Hippocampal proteome of 5xFAD Alzheimer's disease model mice compared with wild-type littermates

5xFAD mice carry two human transgenes driven by the neuronal Thy1 promoter: amyloid precursor protein with three familial Alzheimer's mutations (Swedish, Florida, London) and presenilin-1 with two (M146L, L286V). Together these produce large amounts of amyloid-beta 42 and early amyloid plaques. Hippocampi from these mice and their wild-type littermates were prepared by suspension trapping on a plasmid DNA micro-spin column and analysed by data-independent label-free mass spectrometry.

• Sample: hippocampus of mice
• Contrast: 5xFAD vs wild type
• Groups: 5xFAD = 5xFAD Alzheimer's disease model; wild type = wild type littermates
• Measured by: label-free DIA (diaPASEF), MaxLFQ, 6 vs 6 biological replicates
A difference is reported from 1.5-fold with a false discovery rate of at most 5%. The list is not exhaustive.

Of 5317 proteins compared, 21 were higher and none lower in “5xFAD” than in “wild type”.

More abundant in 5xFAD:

| Gene name | Accession | Protein name | Fold change |
| --- | --- | --- | --- |
| Vtn | P29788 | Vitronectin | 4.4× |
| App | P12023 | Amyloid-beta precursor protein | 3.6× |
| Apoe | P08226 | Apolipoprotein E | 2.7× |
| H2-L | P01897 | H-2 class I histocompatibility antigen, L-D alpha chain | 2.2× |
| Capg | P24452 | Macrophage-capping protein | 2.1× |
| C1qc | Q02105 | Complement C1q subcomponent subunit C | 2× |
| Dpy30 | Q99LT0 | Protein dpy-30 homolog | 1.9× |
| Clu | Q06890 | Clusterin | 1.9× |
| C4b | P01029 | Complement C4-B | 1.8× |
| C1qb | P14106 | Complement C1q subcomponent subunit B | 1.8× |
| C1qa | P98086 | Complement C1q subcomponent subunit A | 1.7× |
| Hexb | P20060 | Beta-hexosaminidase subunit beta | 1.6× |
| Stat1 | P42225 | Signal transducer and activator of transcription 1 | 1.6× |
| Clcn6 | O35454 | H(+)/Cl(-) exchange transporter 6 | 1.6× |
| Spock2 | Q9ER58 | Testican-2 | 1.6× |
| Htra1 | Q9R118 | Serine protease HTRA1 | 1.6× |
| Itm2b | O89051 | Integral membrane protein 2B | 1.6× |
| Syt11 | Q9R0N3 | Synaptotagmin-11 | 1.5× |
| Gfap | P03995 | Glial fibrillary acidic protein | 1.5× |
| Itm2c | Q91VK4 | Integral membrane protein 2C | 1.5× |
| B2m | P01887 | Beta-2-microglobulin | 1.5× |

The rise in App partly reflects peptides from the human transgene that are shared with mouse App. Most of the other increases are plaque-associated and glial proteins: Apoe and clusterin, the complement C1q subunits and C4b, the lysosomal hexosaminidase Hexb, the astrocyte marker Gfap, and the antigen-presentation proteins H2-L and beta-2-microglobulin. Vitronectin, Htra1 and the APP-binding proteins Itm2b and Itm2c are also higher, which fits amyloid deposition and the neuroinflammation that accompanies it.